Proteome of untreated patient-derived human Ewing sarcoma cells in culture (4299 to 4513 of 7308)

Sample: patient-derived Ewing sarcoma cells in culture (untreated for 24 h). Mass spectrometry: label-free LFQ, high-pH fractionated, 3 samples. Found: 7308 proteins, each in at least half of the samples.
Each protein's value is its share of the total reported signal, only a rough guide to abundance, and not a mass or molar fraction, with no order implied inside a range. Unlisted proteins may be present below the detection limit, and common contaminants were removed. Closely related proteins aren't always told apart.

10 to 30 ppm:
Gene	Accession	Protein name
ACADS	P16219	Short-chain specific acyl-CoA dehydrogenase, mitochondrial
ACBD6	Q9BR61	Acyl-CoA-binding domain-containing protein 6
ACOT8	O14734	Acyl-coenzyme A thioesterase 8
ACOX3	O15254	Peroxisomal acyl-coenzyme A oxidase 3
ADAM17	P78536	Disintegrin and metalloproteinase domain-containing protein 17
AFG2B	Q9BVQ7	ATPase family gene 2 protein homolog B
AGO3	Q9H9G7	Protein argonaute-3
ALMS1	Q8TCU4	Centrosome-associated protein ALMS1
AMDHD2	Q9Y303	N-acetylglucosamine-6-phosphate deacetylase
ANKH	Q9HCJ1	Mineralization regulator ANKH
AP3M2	P53677	AP-3 complex subunit mu-2
AP4E1	Q9UPM8	AP-4 complex subunit epsilon-1
ARHGAP5	Q13017	Rho GTPase-activating protein 5
ARSB	P15848	Arylsulfatase B
ASMTL	O95671	Probable bifunctional dTTP/UTP pyrophosphatase/methyltransferase protein
ATG101	Q9BSB4	Autophagy-related protein 101
ATG7	O95352	Ubiquitin-like modifier-activating enzyme ATG7
AVL9	Q8NBF6	Late secretory pathway protein AVL9 homolog
B4GAT1	O43505	Beta-1,4-glucuronyltransferase 1
BLOC1S5	Q8TDH9	Biogenesis of lysosome-related organelles complex 1 subunit 5
BRAP	Q7Z569	BRCA1-associated protein
BST1	Q10588	ADP-ribosyl cyclase/cyclic ADP-ribose hydrolase 2
BTAF1	O14981	TATA-binding protein-associated factor 172
BUD13	Q9BRD0	BUD13 homolog
C11orf98	E9PRG8	Uncharacterized protein C11orf98
C5orf24	Q7Z6I8	UPF0461 protein C5orf24
C8orf33	Q9H7E9	UPF0488 protein C8orf33
CAMKK2	Q96RR4	Calcium/calmodulin-dependent protein kinase kinase 2
CAPN7	Q9Y6W3	Calpain-7
CASP1	P29466	Caspase-1
CCDC134	Q9H6E4	Coiled-coil domain-containing protein 134
CDCA3	Q99618	Cell division cycle-associated protein 3
CDKN2AIPNL	Q96HQ2	CDKN2AIP N-terminal-like protein
CFAP298	P57076	Cilia- and flagella-associated protein 298
CHEK1	O14757	Serine/threonine-protein kinase Chk1
CIAO2B	Q9Y3D0	Cytosolic iron-sulfur assembly component 2B
CLEC11A	Q9Y240	C-type lectin domain family 11 member A
CNNM4	Q6P4Q7	Metal transporter CNNM4
COL1A2	P08123	Collagen alpha-2(I) chain
COMMD4	Q9H0A8	COMM domain-containing protein 4
COQ5	Q5HYK3	2-methoxy-6-polyprenyl-1,4-benzoquinol methylase, mitochondrial
CRLF3	Q8IUI8	Cytokine receptor-like factor 3
CTSC	P53634	Dipeptidyl peptidase 1
CTTNBP2NL	Q9P2B4	CTTNBP2 N-terminal-like protein
CTU1	Q7Z7A3	Cytoplasmic tRNA 2-thiolation protein 1
DCAF1	Q9Y4B6	DDB1- and CUL4-associated factor 1
DDX49	Q9Y6V7	Probable ATP-dependent RNA helicase DDX49
DESI1	Q6ICB0	Desumoylating isopeptidase 1
DGCR2	P98153	Integral membrane protein DGCR2/IDD
DUS2	Q9NX74	tRNA-dihydrouridine(20) synthase [NAD(P)+]-like
ECM1	Q16610	Extracellular matrix protein 1
ECSIT	Q9BQ95	Evolutionarily conserved signaling intermediate in Toll pathway, mitochondrial
ECT2	Q9H8V3	Protein ECT2
EEF2K	O00418	Eukaryotic elongation factor 2 kinase
EHBP1	Q8NDI1	EH domain-binding protein 1
EIF2AK4	Q9P2K8	eIF-2-alpha kinase GCN2
ELMO2	Q96JJ3	Engulfment and cell motility protein 2
ERCC5	P28715	DNA excision repair protein ERCC-5
F8A1	P23610	40-kDa huntingtin-associated protein
FAIM	Q9NVQ4	Fas apoptotic inhibitory molecule 1
FAM120B	Q96EK7	Constitutive coactivator of peroxisome proliferator-activated receptor gamma
FGF2	P09038	Fibroblast growth factor 2
GALK2	Q01415	N-acetylgalactosamine kinase
GATB	O75879	Glutamyl-tRNA(Gln) amidotransferase subunit B, mitochondrial
GCC1	Q96CN9	GRIP and coiled-coil domain-containing protein 1
GCLM	P48507	Glutamate--cysteine ligase regulatory subunit
GEMIN6	Q8WXD5	Gem-associated protein 6
GFUS	Q13630	GDP-L-fucose synthase
GGPS1	O95749	Geranylgeranyl pyrophosphate synthase
GINS4	Q9BRT9	DNA replication complex GINS protein SLD5
GLRX5	Q86SX6	Glutaredoxin-related protein 5, mitochondrial
GNL3L	Q9NVN8	Guanine nucleotide-binding protein-like 3-like protein
GNPNAT1	Q96EK6	Glucosamine 6-phosphate N-acetyltransferase
GOLPH3	Q9H4A6	Golgi phosphoprotein 3
GON7	Q9BXV9	EKC/KEOPS complex subunit GON7
GPATCH11	Q8N954	G patch domain-containing protein 11
GRP	P07492	Gastrin-releasing peptide
GTF2H4	Q92759	General transcription factor IIH subunit 4
HAUS4	Q9H6D7	HAUS augmin-like complex subunit 4
HEATR3	Q7Z4Q2	HEAT repeat-containing protein 3
HERC5	Q9UII4	E3 ISG15--protein ligase HERC5
HIP1	O00291	Huntingtin-interacting protein 1
HLCS	P50747	Biotin--protein ligase
HOMER3	Q9NSC5	Homer protein homolog 3
HRAS	P01112	GTPase HRas
HS1BP3	Q53T59	HCLS1-binding protein 3
IFNAR1	P17181	Interferon alpha/beta receptor 1
INTS5	Q6P9B9	Integrator complex subunit 5
ISCU	Q9H1K1	Iron-sulfur cluster assembly enzyme ISCU
ISOC1	Q96CN7	Isochorismatase domain-containing protein 1
JMJD6	Q6NYC1	Bifunctional arginine demethylase and lysyl-hydroxylase JMJD6
JTB	O76095	Protein JTB
KCNQ5	A0A0A0MSC0	
KIAA0319L	Q8IZA0	Dyslexia-associated protein KIAA0319-like protein
KIF15	Q9NS87	Kinesin-like protein KIF15
KIFAP3	Q92845	Kinesin-associated protein 3
LDB2	O43679	LIM domain-binding protein 2
LIN54	Q6MZP7	Protein lin-54 homolog
LPCAT1	Q8NF37	Lysophosphatidylcholine acyltransferase 1
LTV1	Q96GA3	Protein LTV1 homolog
LYRM7	Q5U5X0	Complex III assembly factor LYRM7
LZTFL1	Q9NQ48	Leucine zipper transcription factor-like protein 1
MACROD1	Q9BQ69	ADP-ribose glycohydrolase MACROD1
MANBA	O00462	Beta-mannosidase
MAP3K7	O43318	Mitogen-activated protein kinase kinase kinase 7
MED27	Q6P2C8	Mediator of RNA polymerase II transcription subunit 27
MGAT1	P26572	Alpha-1,3-mannosyl-glycoprotein 2-beta-N-acetylglucosaminyltransferase
Mgu	P10746	Uroporphyrinogen-III synthase
MIER1	Q8N108	Mesoderm induction early response protein 1
MLLT11	Q13015	Protein AF1q
MORC2	Q9Y6X9	ATPase MORC2
MORC3	Q14149	MORC family CW-type zinc finger protein 3
MRPL14	Q6P1L8	Large ribosomal subunit protein uL14m
MRPL57	Q9BQC6	Large ribosomal subunit protein mL63
MTA3	Q9BTC8	Metastasis-associated protein MTA3
MTF2	Q9Y483	Metal-response element-binding transcription factor 2
MTFR1L	Q9H019	Mitochondrial fission regulator 1-like
MTHFS	P49914	5-formyltetrahydrofolate cyclo-ligase
MTPAP	Q9NVV4	Poly(A) RNA polymerase, mitochondrial
NDE1	Q9NXR1	Nuclear distribution protein nudE homolog 1
NFIA	Q12857	Nuclear factor 1 A-type
NFKB2	Q00653	Nuclear factor NF-kappa-B p100 subunit
NFKBIB	Q15653	NF-kappa-B inhibitor beta
NME7	Q9Y5B8	Nucleoside diphosphate kinase homolog 7
NOS1AP	O75052	Carboxyl-terminal PDZ ligand of neuronal nitric oxide synthase protein
NRSN2	Q9GZP1	Neurensin-2
NSUN5	Q96P11	28S rRNA (cytosine-C(5))-methyltransferase
OGFOD3	Q6PK18	2-oxoglutarate and iron-dependent oxygenase domain-containing protein 3
P2RX4	Q99571	P2X purinoceptor 4
P3H4	Q92791	Endoplasmic reticulum protein SC65
PAK1	Q13153	Serine/threonine-protein kinase PAK 1
PARG	Q86W56	Poly(ADP-ribose) glycohydrolase
PAXBP1	Q9Y5B6	PAX3- and PAX7-binding protein 1
PCBD1	P61457	Pterin-4-alpha-carbinolamine dehydratase
PDPK1/PDPK2P	O15530	3-phosphoinositide-dependent protein kinase 1
PIK3CB	P42338	Phosphatidylinositol 4,5-bisphosphate 3-kinase catalytic subunit beta isoform
PLCXD3	Q63HM9	PI-PLC X domain-containing protein 3
PLEKHB2	Q96CS7	Pleckstrin homology domain-containing family B member 2
POLE3	Q9NRF9	DNA polymerase epsilon subunit 3
POLE4	Q9NR33	DNA polymerase epsilon subunit 4
PPIL2	Q13356	RING-type E3 ubiquitin-protein ligase PPIL2
PPP1R11	O60927	E3 ubiquitin-protein ligase PPP1R11
PPT2	Q9UMR5	Lysosomal thioesterase PPT2
PRCC	Q92733	Proline-rich protein PRCC
PRKAB2	O43741	5'-AMP-activated protein kinase subunit beta-2
PRKD2	Q9BZL6	Serine/threonine-protein kinase D2
PRORP	O15091	Mitochondrial ribonuclease P catalytic subunit
PRPF39	Q86UA1	Pre-mRNA-processing factor 39
PTS	Q03393	6-pyruvoyl tetrahydrobiopterin synthase
RAB4A	P20338	Ras-related protein Rab-4A
RABGGTB	P53611	Geranylgeranyl transferase type-2 subunit beta
RABIF	P47224	Guanine nucleotide exchange factor MSS4
RAD51	Q06609	DNA repair protein RAD51 homolog 1
RALGAPA1	Q6GYQ0	Ral GTPase-activating protein subunit alpha-1
RAP1A	P62834	Ras-related protein Rap-1A
RAPGEF1	Q13905	Rap guanine nucleotide exchange factor 1
RBM33	Q96EV2	RNA-binding protein 33
RBM42	Q9BTD8	RNA-binding protein 42
RBMS1	P29558	RNA-binding motif, single-stranded-interacting protein 1
RIPOR1	Q6ZS17	Rho family-interacting cell polarization regulator 1
RNFT2	Q96EX2	E3 ubiquitin-protein ligase RNFT2
RPP40	O75818	Ribonuclease P protein subunit p40
RPS27L	Q71UM5	Ribosomal protein eS27-like
RWDD1	Q9H446	RWD domain-containing protein 1
SAP30BP	Q9UHR5	SAP30-binding protein
SARS2	Q9NP81	Serine--tRNA ligase, mitochondrial
SEC11A	P67812	Signal peptidase complex catalytic subunit SEC11A
SEC11C	Q9BY50	Signal peptidase complex catalytic subunit SEC11C
SEPHS2	Q99611	Selenide, water dikinase 2
SERPINB9	P50453	Serpin B9
SGCE	O43556	Epsilon-sarcoglycan
SH3KBP1	Q96B97	SH3 domain-containing kinase-binding protein 1
SKI	P12755	Ski oncogene
SLC17A5	Q9NRA2	Sialin
SLC19A2	O60779	Thiamine transporter 1
SNTB1	Q13884	Beta-1-syntrophin
SORBS3	O60504	Vinexin
SP140L	Q9H930	Nuclear body protein SP140-like protein
SPICE1	Q8N0Z3	Spindle and centriole-associated protein 1
SQLE	Q14534	Squalene monooxygenase
SSBP3	Q9BWW4	Single-stranded DNA-binding protein 3
SSBP4	Q9BWG4	Single-stranded DNA-binding protein 4
SSNA1	O43805	Microtubule nucleation factor SSNA1
STK25	O00506	Serine/threonine-protein kinase 25
TAF7	Q15545	Transcription initiation factor TFIID subunit 7
TARBP2	Q15633	RISC-loading complex subunit TARBP2
TCEA3	O75764	Transcription elongation factor A protein 3
TECPR1	Q7Z6L1	Tectonin beta-propeller repeat-containing protein 1
TIPIN	Q9BVW5	TIMELESS-interacting protein
TMED3	Q9Y3Q3	Transmembrane emp24 domain-containing protein 3
TMEM131	Q92545	Transmembrane protein 131
TRADD	Q15628	Tumor necrosis factor receptor type 1-associated DEATH domain protein
TRAPPC10	P48553	Trafficking protein particle complex subunit 10
TRIM3	O75382	Tripartite motif-containing protein 3
TSC22D4	Q9Y3Q8	TSC22 domain family protein 4
TSPO	P30536	Translocator protein
TUBGCP4	Q9UGJ1	Gamma-tubulin complex component 4
TXNL4A	P83876	Thioredoxin-like protein 4A
TYK2	P29597	Non-receptor tyrosine-protein kinase TYK2
UBAC1	Q9BSL1	Ubiquitin-associated domain-containing protein 1
UBE2E1	P51965	Ubiquitin-conjugating enzyme E2 E1
UBE2H	P62256	Ubiquitin-conjugating enzyme E2 H
UBE2J1	Q9Y385	Ubiquitin-conjugating enzyme E2 J1
UBXN6	Q9BZV1	UBX domain-containing protein 6
USP22	Q9UPT9	Ubiquitin carboxyl-terminal hydrolase 22
USP3	Q9Y6I4	Ubiquitin carboxyl-terminal hydrolase 3
USP34	Q70CQ2	Ubiquitin carboxyl-terminal hydrolase 34
USP4	Q13107	Ubiquitin carboxyl-terminal hydrolase 4
WDR47	O94967	WD repeat-containing protein 47
WIPF1	O43516	WAS/WASL-interacting protein family member 1
WIPI2	Q9Y4P8	WD repeat domain phosphoinositide-interacting protein 2
XXYLT1	Q8NBI6	Xyloside xylosyltransferase 1
ZCRB1	Q8TBF4	Zinc finger CCHC-type and RNA-binding motif-containing protein 1
ZFYVE19	Q96K21	Abscission/NoCut checkpoint regulator
ZSCAN18	Q8TBC5	Zinc finger and SCAN domain-containing protein 18